== Sus scrofa ANXA5, Annexin ==

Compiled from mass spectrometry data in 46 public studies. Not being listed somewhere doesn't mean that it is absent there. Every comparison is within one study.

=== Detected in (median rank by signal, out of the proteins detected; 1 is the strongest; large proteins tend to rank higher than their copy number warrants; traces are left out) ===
• anterior pituitary cells | no. 13 of 6400 (1 study)
• lung | no. 20 of 4200 (2 studies, 12 to 28)
• lung lower lobe | no. 22 of 3200 (1 study)
• lung upper lobe | no. 22 of 2900 (1 study)
• endometrium | no. 31 of 5100 (1 study)
• pancreatic ductal organoids | no. 58 of 8300 (1 study)
• small intestine submucosa | no. 24 of 1300 (1 study)
• airway leukocytes | no. 35 of 2400 (1 study)
• IPEC-J2 cells (Sus scrofa with Salmonella enterica) | no. 35 of 2100 (1 study)
• IPEC-J2 cells | no. 36 of 2000 (1 study)
• pituitary gland | no. 68 of 6400 (1 study)
• right atrium | no. 64 of 5200 (1 study)
• jejunum (Sus scrofa domesticus with Porcine epidemic diarrhea virus) | no. 32 of 1300 (1 study)
• left atrium | no. 76 of 5200 (1 study)
• proximal colon | no. 77 of 3500 (1 study)
• vocal fold | no. 53 of 1600 (1 study)
• distal colon | no. 79 of 3200 (1 study)
• jejunum | no. 51 of 1300 (1 study)
• breast | no. 68 of 2200 (1 study)
• pancreas | no. 120 of 6500 (2 studies, 46 to 200)
• artery | no. 70 of 2100 (1 study)
• articular cartilage | no. 38 of 520 (1 study)
• peripheral blood mononuclear cells | no. 95 of 2800 (1 study)
• right ventricle | no. 140 of 5000 (1 study)
• heart | no. 79 of 1400 (1 study)
• lung | no. 120 of 2800 (2 studies, 6 to 230)
• left ventricle | no. 160 of 5000 (1 study)
• caudate nucleus | no. 170 of 5100 (1 study)
• stomach fundus | no. 130 of 2400 (1 study)
• fermented sausage (Sus scrofa with Lactococcus lactis) | no. 120 of 1900 (1 study)
• cerebral cortex | no. 200 of 4600 (1 study)
• heart left ventricle | no. 150 of 2400 (2 studies, 150 to 160)
• stomach pylorus | no. 190 of 3000 (1 study)
• heart | no. 180 of 2400 (1 study)
• longissimus dorsi muscle | no. 260 of 5100 (1 study)
• kidney | no. 220 of 3300 (1 study)
• cecum | no. 240 of 3500 (1 study)
• skeletal muscle | no. 190 of 1900 (2 studies, 170 to 220)
• granulosa cells | no. 280 of 3700 (2 studies, 85 to 470)
• bladder urothelium | no. 100 of 490 (1 study)
• oocytes | no. 210 of 1700 (1 study)
• jejunum | no. 460 of 3500 (1 study)
• duodenum | no. 470 of 3500 (1 study)
• liver | no. 520 of 3700 (2 studies, 460 to 580)
• blood plasma | no. 280 of 1000 (1 study)
• ileum | no. 550 of 3300 (1 study)
• sperm | no. 520 of 1700 (1 study)
• glomerulus | no. 480 of 1400 (1 study)
• cerebrospinal fluid | no. 500 of 740 (1 study)
• skeletal muscle | no. 520 of 780 (1 study)
• sperm | no. 1000 of 1500 (2 studies, 860 to 1200)

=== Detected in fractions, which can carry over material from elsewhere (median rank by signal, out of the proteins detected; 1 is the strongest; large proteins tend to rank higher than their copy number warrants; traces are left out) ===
• oviductal fluid, extracellular vesicles | no. 9 of 180 (1 study)
• gastric parietal cells, tubulovesicles | no. 35 of 2400 (1 study)
• artery, decellularized extracellular matrix | no. 37 of 2400 (1 study)
• gastric parietal cells, stimulation-associated vesicles | no. 41 of 2400 (1 study)
• breast, decellularized extracellular matrix | no. 66 of 1300 (1 study)
• seminal plasma, extracellular vesicles | no. 140 of 1700 (3 studies, 140 to 310)
• kidney, cytosol | no. 160 of 1600 (1 study)
• liver, cytosol | no. 230 of 1300 (1 study)
• liver, microsomes | no. 410 of 1800 (1 study)

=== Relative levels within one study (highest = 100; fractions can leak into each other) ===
• distal colon 100, proximal colon 84, jejunum 52

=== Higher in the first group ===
• born to hyperglycemic mothers vs born to normoglycemic mothers, in liver of 3-day-old wild-type piglets: 1.6-fold (n=9)

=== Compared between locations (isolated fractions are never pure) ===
• jejunum vs proximal colon, in gastrointestinal mucus of adult pig: 1.6-fold lower (n=3)